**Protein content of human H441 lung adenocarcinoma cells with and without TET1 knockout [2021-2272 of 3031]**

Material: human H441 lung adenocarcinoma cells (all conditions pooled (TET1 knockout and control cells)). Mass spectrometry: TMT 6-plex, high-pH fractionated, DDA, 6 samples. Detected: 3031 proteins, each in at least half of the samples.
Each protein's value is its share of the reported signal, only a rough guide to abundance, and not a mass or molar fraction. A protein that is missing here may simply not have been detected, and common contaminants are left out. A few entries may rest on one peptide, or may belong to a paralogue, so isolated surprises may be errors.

Dehydrogenase/reductase SDR family member 7B (DHRS7B) [Q6IAN0]: 14 ppm; Poly(A)-specific ribonuclease PARN (PARN) [O95453]: 14 ppm; Transmembrane 9 superfamily member 1 (TM9SF1) [O15321]: 14 ppm; Protein virilizer homolog (VIRMA) [Q69YN4]: 14 ppm; Retinoic acid-induced protein 1 (RAI1) [Q7Z5J4]: 14 ppm; Rab11 family-interacting protein 5 (RAB11FIP5) [Q9BXF6]: 14 ppm; Epidermal retinol dehydrogenase 2 (SDR16C5) [Q8N3Y7]: 14 ppm; Nucleosome-remodeling factor subunit BPTF (BPTF) [Q12830]: 14 ppm; Nesprin-2 (SYNE2) [Q8WXH0]: 14 ppm; Charged multivesicular body protein 2b (CHMP2B) [Q9UQN3]: 14 ppm; ATP-dependent RNA helicase DDX19A (DDX19A) [Q9NUU7]: 14 ppm; B box and SPRY domain-containing protein (BSPRY) [Q5W0U4]: 14 ppm; Protein S100-A4 (S100A4) [P26447]: 14 ppm; Splicing factor, suppressor of white-apricot homolog (SFSWAP) [Q12872]: 14 ppm; Receptor tyrosine-protein kinase erbB-2 (ERBB2) [P04626]: 14 ppm; Cytoplasmic FMR1-interacting protein 1 (CYFIP1) [Q7L576]: 14 ppm.
RNA polymerase II-associated factor 1 homolog (PAF1) [Q8N7H5]: 14 ppm; Thioredoxin reductase 2, mitochondrial (TXNRD2) [Q9NNW7]: 14 ppm; Synaptosomal-associated protein 23 (SNAP23) [O00161]: 14 ppm; Ubiquitin-conjugating enzyme E2 D3 (UBE2D3) [P61077]: 14 ppm; Negative elongation factor C/D (NELFCD) [Q8IXH7]: 14 ppm; Sperm-associated antigen 17 (SPAG17) [Q6Q759]: 14 ppm; NBAS subunit of NRZ tethering complex (NBAS) [A2RRP1]: 14 ppm; Pyruvate dehydrogenase protein X component, mitochondrial (PDHX) [O00330]: 14 ppm; Runt-related transcription factor 1 (RUNX1) [Q01196]: 14 ppm, found in 3 of 6; N-alpha-acetyltransferase 50 (NAA50) [Q9GZZ1]: 14 ppm; Nucleoporin NDC1 (NDC1) [Q9BTX1]: 14 ppm; Serine/threonine-protein kinase 3 (STK3) [Q13188]: 14 ppm; Peptidyl-prolyl cis-trans isomerase FKBP2 (FKBP2) [P26885]: 14 ppm; Glutamine--tRNA ligase (QARS1) [P47897]: 14 ppm; Mitotic interactor and substrate of PLK1 (MISP) [Q8IVT2]: 14 ppm; Tumor susceptibility gene 101 protein (TSG101) [Q99816]: 14 ppm.
Lysosomal acid phosphatase (ACP2) [P11117]: 14 ppm; DNA-directed RNA polymerase II subunit RPB7 (POLR2G) [P62487]: 14 ppm; Neuroguidin (NGDN) [Q8NEJ9]: 14 ppm; Transmembrane protein 70, mitochondrial (TMEM70) [Q9BUB7]: 14 ppm; Solute carrier family 12 member 9 (SLC12A9) [Q9BXP2]: 14 ppm; Calcium and integrin-binding protein 1 (CIB1) [Q99828]: 14 ppm; TIP41-like protein (TIPRL) [O75663]: 14 ppm; Cysteine and glycine-rich protein 1 (CSRP1) [P21291]: 14 ppm; Structural maintenance of chromosomes protein 2 (SMC2) [O95347]: 14 ppm; Iron-sulfur cluster assembly enzyme ISCU (ISCU) [Q9H1K1]: 14 ppm; Transmembrane protein 230 (TMEM230) [Q96A57]: 14 ppm; Tripeptidyl-peptidase 1 (TPP1) [O14773]: 14 ppm; BCL2/adenovirus E1B 19 kDa protein-interacting protein 3 (BNIP3) [Q12983]: 13 ppm; DnaJ homolog subfamily C member 9 (DNAJC9) [Q8WXX5]: 13 ppm; F-BAR domain only protein 2 (FCHO2) [Q0JRZ9]: 13 ppm; G2/mitotic-specific cyclin-B1 (CCNB1) [P14635]: 13 ppm.
Cytochrome c1, heme protein, mitochondrial (CYC1) [P08574]: 13 ppm; Histone-binding protein RBBP7 (RBBP7) [Q16576]: 13 ppm; DnaJ homolog subfamily B member 12 (DNAJB12) [Q9NXW2]: 13 ppm; Ribosome biogenesis protein BMS1 homolog (BMS1) [Q14692]: 13 ppm; Cullin-1 (CUL1) [Q13616]: 13 ppm; YTH domain-containing protein 1 (YTHDC1) [Q96MU7]: 13 ppm; NADP-dependent malic enzyme, mitochondrial (ME3) [Q16798]: 13 ppm; Lipolysis-stimulated lipoprotein receptor (LSR) [Q86X29]: 13 ppm; Peripheral plasma membrane protein CASK (CASK) [O14936]: 13 ppm; Glycosaminoglycan xylosylkinase (FAM20B) [O75063]: 13 ppm; Prostatic acid phosphatase (ACP3) [P15309]: 13 ppm; Vacuolar protein sorting-associated protein 4B (VPS4B) [O75351]: 13 ppm; RNA polymerase-associated protein CTR9 homolog (CTR9) [Q6PD62]: 13 ppm; Galectin-8 (LGALS8) [O00214]: 13 ppm; Mitochondrial disaggregase (CLPB) [Q9H078]: 13 ppm; RNA-binding protein 45 (RBM45) [Q8IUH3]: 13 ppm.
ER membrane protein complex subunit 5 (MMGT1) [Q8N4V1]: 13 ppm; Cytochrome b-245 light chain (CYBA) [P13498]: 13 ppm, found in 5 of 6; Ras-related protein Rab-4A (RAB4A) [P20338]: 13 ppm; Coiled-coil domain-containing protein 6 (CCDC6) [Q16204]: 13 ppm; Neurochondrin (NCDN) [Q9UBB6]: 13 ppm; Transducin beta-like protein 2 (TBL2) [Q9Y4P3]: 13 ppm; Nuclear pore complex protein Nup107 (NUP107) [P57740]: 13 ppm; Septin-11 (SEPTIN11) [Q9NVA2]: 13 ppm; Small EDRK-rich factor 2 (SERF2) [P84101]: 13 ppm; Peroxisomal bifunctional enzyme (EHHADH) [Q08426]: 13 ppm; Laminin subunit gamma-2 (LAMC2) [Q13753]: 13 ppm; Cytochrome c oxidase assembly protein COX16 homolog, mitochondrial (COX16) [Q9P0S2]: 13 ppm; Kinesin light chain 1 (KLC1) [Q07866]: 13 ppm; GDP-fucose protein O-fucosyltransferase 1 (POFUT1) [Q9H488]: 13 ppm; NK-tumor recognition protein (NKTR) [P30414]: 13 ppm; Bis(monoacylglycero)phosphate synthase CLN5 (CLN5) [O75503]: 13 ppm.
UbiA prenyltransferase domain-containing protein 1 (UBIAD1) [Q9Y5Z9]: 13 ppm; 14 kDa phosphohistidine phosphatase (PHPT1) [Q9NRX4]: 13 ppm; E3 ubiquitin-protein ligase NEDD4-like (NEDD4L) [Q96PU5]: 13 ppm; Serine/threonine-protein phosphatase 1 regulatory subunit 10 (PPP1R10) [Q96QC0]: 13 ppm; DNA (cytosine-5)-methyltransferase 1 (DNMT1) [P26358]: 12 ppm; Platelet-activating factor acetylhydrolase 2, cytoplasmic (PAFAH2) [Q99487]: 12 ppm; Testis-expressed protein 264 (TEX264) [Q9Y6I9]: 12 ppm; VIP36-like protein (LMAN2L) [Q9H0V9]: 12 ppm; Threonine--tRNA ligase, mitochondrial (TARS2) [Q9BW92]: 12 ppm; Ubiquitin-conjugating enzyme E2 G2 (UBE2G2) [P60604]: 12 ppm; Melanoma-associated antigen D2 (MAGED2) [Q9UNF1]: 12 ppm; PHD finger protein 14 (PHF14) [O94880]: 12 ppm; Dedicator of cytokinesis protein 7 (DOCK7) [Q96N67]: 12 ppm; Transmembrane channel-like protein 5 (TMC5) [Q6UXY8]: 12 ppm; Pleiotropic regulator 1 (PLRG1) [O43660]: 12 ppm; Exosome complex component RRP41 (EXOSC4) [Q9NPD3]: 12 ppm.
Mannosyl-oligosaccharide 1,2-alpha-mannosidase IA (MAN1A1) [P33908]: 12 ppm; Endothelial differentiation-related factor 1 (EDF1) [O60869]: 12 ppm; Solute carrier family 12 member 6 (SLC12A6) [Q9UHW9]: 12 ppm; Nck-associated protein 1 (NCKAP1) [Q9Y2A7]: 12 ppm; Transmembrane 7 superfamily member 3 (TM7SF3) [Q9NS93]: 12 ppm; Adenylosuccinate synthetase isozyme 2 (ADSS2) [P30520]: 12 ppm; Maleylacetoacetate isomerase (GSTZ1) [O43708]: 12 ppm; ADP-ribosylhydrolase ARH3 (ADPRS) [Q9NX46]: 12 ppm; GPI-anchor transamidase component PIGU (PIGU) [Q9H490]: 12 ppm; Equilibrative nucleoside transporter 1 (SLC29A1) [Q99808]: 12 ppm; Vezatin (VEZT) [Q9HBM0]: 12 ppm; Protein sel-1 homolog 1 (SEL1L) [Q9UBV2]: 12 ppm; E3 ubiquitin-protein ligase RBBP6 (RBBP6) [Q7Z6E9]: 12 ppm; Sarcolemmal membrane-associated protein (SLMAP) [Q14BN4]: 12 ppm; MKI67 FHA domain-interacting nucleolar phosphoprotein (NIFK) [Q9BYG3]: 12 ppm; Sorting nexin-6 (SNX6) [Q9UNH7]: 12 ppm.
ATP-dependent RNA helicase DHX30 (DHX30) [Q7L2E3]: 12 ppm; Huntingtin-interacting protein 1-related protein (HIP1R) [O75146]: 12 ppm; Protein mono-ADP-ribosyltransferase PARP4 (PARP4) [Q9UKK3]: 12 ppm; Lipopolysaccharide-responsive and beige-like anchor protein (LRBA) [P50851]: 12 ppm; Pre-mRNA-splicing factor 38B (PRPF38B) [Q5VTL8]: 12 ppm; PRA1 family protein 2 (PRAF2) [O60831]: 12 ppm; E3 ubiquitin-protein ligase HUWE1 (HUWE1) [Q7Z6Z7]: 12 ppm; Glutamine synthetase (GLUL) [P15104]: 12 ppm; Putative phospholipase B-like 2 (PLBD2) [Q8NHP8]: 12 ppm; Peptidyl-prolyl cis-trans isomerase FKBP11 (FKBP11) [Q9NYL4]: 11 ppm; Probable cysteine--tRNA ligase, mitochondrial (CARS2) [Q9HA77]: 11 ppm; S-phase kinase-associated protein 1 (SKP1) [P63208]: 11 ppm; Fumarylacetoacetase (FAH) [P16930]: 11 ppm; Small ribosomal subunit protein mS34 (MRPS34) [P82930]: 11 ppm; Palmitoyl-protein thioesterase 1 (PPT1) [P50897]: 11 ppm; Cytochrome c oxidase assembly factor 7 (COA7) [Q96BR5]: 11 ppm.
Gamma-soluble NSF attachment protein (NAPG) [Q99747]: 11 ppm; Ras-related protein Rab-31 (RAB31) [Q13636]: 11 ppm; Lipid droplet-associated hydrolase (LDAH) [Q9H6V9]: 11 ppm; STARD3 N-terminal-like protein (STARD3NL) [O95772]: 11 ppm; General transcription factor 3C polypeptide 2 (GTF3C2) [Q8WUA4]: 11 ppm; Cysteine-rich tail protein 1 (CYSRT1) [A8MQ03]: 11 ppm; UDP-N-acetylglucosamine--dolichyl-phosphate N-acetylglucosaminephosphotransferase (DPAGT1) [Q9H3H5]: 11 ppm; Acyl-CoA-binding domain-containing protein 5 (ACBD5) [Q5T8D3]: 11 ppm; Centrosomal protein of 290 kDa (CEP290) [O15078]: 11 ppm; Mitochondrial tRNA-specific 2-thiouridylase 1 (TRMU) [O75648]: 11 ppm; Transcriptional regulator ATRX (ATRX) [P46100]: 11 ppm; Palmitoyltransferase ZDHHC13 (ZDHHC13) [Q8IUH4]: 11 ppm; DDRGK domain-containing protein 1 (DDRGK1) [Q96HY6]: 11 ppm; Acyl-coenzyme A thioesterase 2, mitochondrial (ACOT2) [P49753]: 11 ppm; Protein FAM83H (FAM83H) [Q6ZRV2]: 11 ppm; Proteasomal ubiquitin receptor ADRM1 (ADRM1) [Q16186]: 11 ppm.
U4/U6 small nuclear ribonucleoprotein Prp3 (PRPF3) [O43395]: 11 ppm; Pre-mRNA-splicing factor ATP-dependent RNA helicase PRP16 (DHX38) [Q92620]: 11 ppm; Protein kinase C alpha type (PRKCA) [P17252]: 11 ppm; Cyclic GMP-AMP synthase (CGAS) [Q8N884]: 11 ppm; Mitogen-activated protein kinase kinase kinase 5 (MAP3K5) [Q99683]: 11 ppm, found in 5 of 6; Large ribosomal subunit protein uL15m (MRPL15) [Q9P015]: 11 ppm; Eukaryotic translation initiation factor 3 subunit K (EIF3K) [Q9UBQ5]: 11 ppm; SPRY domain-containing protein 7 (SPRYD7) [Q5W111]: 11 ppm; Rho-related GTP-binding protein RhoG (RHOG) [P84095]: 11 ppm; Melanoregulin (MREG) [Q8N565]: 11 ppm; Ubiquitin-fold modifier 1 (UFM1) [P61960]: 11 ppm; Midkine (MDK) [P21741]: 11 ppm; Putative peptidyl-tRNA hydrolase PTRHD1 (PTRHD1) [Q6GMV3]: 11 ppm; Protein Dr1 (DR1) [Q01658]: 11 ppm; Type 1 phosphatidylinositol 4,5-bisphosphate 4-phosphatase (PIP4P1) [Q86T03]: 11 ppm; Receptor-type tyrosine-protein phosphatase F (PTPRF) [P10586]: 11 ppm.
Dipeptidyl peptidase 1 (CTSC) [P53634]: 10 ppm; Methylglutaconyl-CoA hydratase, mitochondrial (AUH) [Q13825]: 10 ppm; Protein GOLM2 (GOLM2) [Q6P4E1]: 10 ppm; FH1/FH2 domain-containing protein 1 (FHOD1) [Q9Y613]: 10 ppm; BET1-like protein (BET1L) [Q9NYM9]: 10 ppm; Sickle tail protein homolog (KIAA1217) [Q5T5P2]: 10 ppm; Glutathione S-transferase omega-1 (GSTO1) [P78417]: 10 ppm; Methyl-CpG-binding domain protein 2 (MBD2) [Q9UBB5]: 10 ppm; General transcription factor 3C polypeptide 3 (GTF3C3) [Q9Y5Q9]: 10 ppm; Persulfide dioxygenase ETHE1, mitochondrial (ETHE1) [O95571]: 10 ppm; WW domain-containing oxidoreductase (WWOX) [Q9NZC7]: 10 ppm; V-type proton ATPase subunit E 1 (ATP6V1E1) [P36543]: 10 ppm; BRCA2 and CDKN1A-interacting protein (BCCIP) [Q9P287]: 10 ppm; NADH-ubiquinone oxidoreductase chain 5 (MT-ND5) [P03915]: 10 ppm; 3-ketoacyl-CoA thiolase, peroxisomal (ACAA1) [P09110]: 10 ppm; Nucleolar protein 9 (NOP9) [Q86U38]: 10 ppm.
Protein YIPF3 (YIPF3) [Q9GZM5]: 10 ppm; Sugar phosphate exchanger 3 (SLC37A3) [Q8NCC5]: 10 ppm; U3 small nucleolar RNA-associated protein 25 homolog (UTP25) [Q68CQ4]: 10 ppm; Peptidyl-glycine alpha-amidating monooxygenase (PAM) [P19021]: 10 ppm; E3 ubiquitin-protein ligase RING1 (RING1) [Q06587]: 10 ppm; G patch domain-containing protein 4 (GPATCH4) [Q5T3I0]: 10 ppm; Histone deacetylase 3 (HDAC3) [O15379]: 10 ppm; Ryanodine receptor 3 (RYR3) [Q15413]: 9.9 ppm; RNA-binding protein 8A (RBM8A) [Q9Y5S9]: 9.9 ppm; Protein FAM107B (FAM107B) [Q9H098]: 9.9 ppm; Signal-induced proliferation-associated 1-like protein 1 (SIPA1L1) [O43166]: 9.8 ppm; Threonine synthase-like 1 (THNSL1) [Q8IYQ7]: 9.8 ppm; Disintegrin and metalloproteinase domain-containing protein 17 (ADAM17) [P78536]: 9.8 ppm; Cytosolic 5'-nucleotidase 3A (NT5C3A) [Q9H0P0]: 9.8 ppm, found in 4 of 6; Serine/threonine-protein phosphatase 4 regulatory subunit 3A (PPP4R3A) [Q6IN85]: 9.7 ppm; Urokinase-type plasminogen activator (PLAU) [P00749]: 9.7 ppm.
Inner nuclear membrane protein Man1 (LEMD3) [Q9Y2U8]: 9.7 ppm; Ribonucleoside-diphosphate reductase subunit M2 (RRM2) [P31350]: 9.6 ppm; Sister chromatid cohesion protein PDS5 homolog B (PDS5B) [Q9NTI5]: 9.6 ppm; Ras-associated and pleckstrin homology domains-containing protein 1 (RAPH1) [Q70E73]: 9.6 ppm; Adenylate kinase isoenzyme 1 (AK1) [P00568]: 9.6 ppm; Biorientation of chromosomes in cell division protein 1-like 1 (BOD1L1) [Q8NFC6]: 9.6 ppm; GDP-L-fucose synthase (GFUS) [Q13630]: 9.5 ppm; Cullin-3 (CUL3) [Q13618]: 9.5 ppm; PRKR-interacting protein 1 (PRKRIP1) [Q9H875]: 9.5 ppm; Tubulin--tyrosine ligase-like protein 12 (TTLL12) [Q14166]: 9.5 ppm; Prefoldin subunit 6 (PFDN6) [O15212]: 9.4 ppm; Aminoacyl tRNA synthase complex-interacting multifunctional protein 2 (AIMP2) [Q13155]: 9.4 ppm; Centromere/kinetochore protein zw10 homolog (ZW10) [O43264]: 9.4 ppm; Lysophospholipid acyltransferase 5 (LPCAT3) [Q6P1A2]: 9.4 ppm; ATP-dependent RNA helicase DDX24 (DDX24) [Q9GZR7]: 9.4 ppm; 3-oxoacyl-[acyl-carrier-protein] reductase (CBR4) [Q8N4T8]: 9.4 ppm.
Large ribosomal subunit protein uL23m (MRPL23) [Q16540]: 9.4 ppm; Lysophospholipid acyltransferase LPCAT4 (LPCAT4) [Q643R3]: 9.4 ppm; DnaJ homolog subfamily C member 7 (DNAJC7) [Q99615]: 9.3 ppm; Sec1 family domain-containing protein 2 (SCFD2) [Q8WU76]: 9.3 ppm; STAM-binding protein (STAMBP) [O95630]: 9.3 ppm; NADH dehydrogenase [ubiquinone] 1 alpha subcomplex subunit 7 (NDUFA7) [O95182]: 9.3 ppm; Density-regulated protein (DENR) [O43583]: 9.3 ppm; Nectin-2 (NECTIN2) [Q92692]: 9.3 ppm; Small VCP/p97-interacting protein (SVIP) [Q8NHG7]: 9.2 ppm; Protein disulfide-isomerase TMX3 (TMX3) [Q96JJ7]: 9.2 ppm; Pre-mRNA-splicing factor SLU7 (SLU7) [O95391]: 9.2 ppm; 3-mercaptopyruvate sulfurtransferase (MPST) [P25325]: 9.1 ppm; Programmed cell death protein 6 (PDCD6) [O75340]: 9.1 ppm; Zinc finger CCCH-type antiviral protein 1 (ZC3HAV1) [Q7Z2W4]: 9.1 ppm; Tight junction protein 2 (TJP2) [Q9UDY2]: 9 ppm; Acetyl-CoA acetyltransferase, cytosolic (ACAT2) [Q9BWD1]: 9 ppm.
ADP-ribosylation factor GTPase-activating protein 1 (ARFGAP1) [Q8N6T3]: 9 ppm; Protein enabled homolog (ENAH) [Q8N8S7]: 9 ppm; rRNA methyltransferase 1, mitochondrial (MRM1) [Q6IN84]: 8.9 ppm; [Pyruvate dehydrogenase (acetyl-transferring)] kinase isozyme 3, mitochondrial (PDK3) [Q15120]: 8.9 ppm; Bifunctional arginine demethylase and lysyl-hydroxylase JMJD6 (JMJD6) [Q6NYC1]: 8.9 ppm; Transducin-like enhancer protein 1 (TLE1) [Q04724]: 8.9 ppm; Tumor protein p53-inducible protein 11 (TP53I11) [O14683]: 8.8 ppm; ER membrane protein complex subunit 4 (EMC4) [Q5J8M3]: 8.8 ppm; Cadherin-3 (CDH3) [P22223]: 8.8 ppm; Protein-glutamine gamma-glutamyltransferase 2 (TGM2) [P21980]: 8.8 ppm; Serine incorporator 3 (SERINC3) [Q13530]: 8.8 ppm; N-acetylneuraminate-9-phosphate synthase (NANS) [Q9NR45]: 8.8 ppm; Ribonucleases P/MRP protein subunit POP1 (POP1) [Q99575]: 8.8 ppm; Mitochondrial fission process protein 1 (MTFP1) [Q9UDX5]: 8.8 ppm; Golgin subfamily A member 3 (GOLGA3) [Q08378]: 8.8 ppm; Anillin (ANLN) [Q9NQW6]: 8.7 ppm.
Protein NipSnap homolog 2 (NIPSNAP2) [O75323]: 8.7 ppm; Cyclin-dependent kinase 19 (CDK19) [Q9BWU1]: 8.7 ppm; Lysine-specific demethylase 2A (KDM2A) [Q9Y2K7]: 8.7 ppm; Tuftelin-interacting protein 11 (TFIP11) [Q9UBB9]: 8.7 ppm; DNA-directed RNA polymerases I and III subunit RPAC1 (POLR1C) [O15160]: 8.7 ppm; Heparanase (HPSE) [Q9Y251]: 8.6 ppm; Galactose mutarotase (GALM) [Q96C23]: 8.6 ppm; Four and a half LIM domains protein 2 (FHL2) [Q14192]: 8.6 ppm; Lysosomal alpha-mannosidase (MAN2B1) [O00754]: 8.6 ppm; Integral membrane protein 2B (ITM2B) [Q9Y287]: 8.6 ppm; Alpha-N-acetylgalactosaminidase (NAGA) [P17050]: 8.5 ppm; DNA polymerase epsilon subunit 3 (POLE3) [Q9NRF9]: 8.5 ppm.